Ferritin/DPS domain-containing protein (SAOUHSC_02381), Staphylococcus aureus [Q2FWB7]

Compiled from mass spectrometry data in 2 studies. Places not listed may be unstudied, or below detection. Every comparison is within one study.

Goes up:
• 3.13 µM I16 vs DMSO, exponential phase — Staphylococcus aureus NCTC 8325 cultures in exponential growth phase — 2-fold (n=3)

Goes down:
• A549 cell infection environment vs TSB medium — ciprofloxacin-resistant Staphylococcus aureus (strain NCTC 8325 background) — 1.5-fold (n=3)
• A549 cell infection environment vs TSB medium — ciprofloxacin-sensitive Staphylococcus aureus (strain NCTC 8325 background) — 2.2-fold (n=3)
• ciprofloxacin-resistant vs ciprofloxacin-sensitive strain, both in TSB medium — ciprofloxacin-resistant Staphylococcus aureus (strain NCTC 8325 background) vs ciprofloxacin-sensitive Staphylococcus aureus (strain NCTC 8325 background) — 2.6-fold (n=3)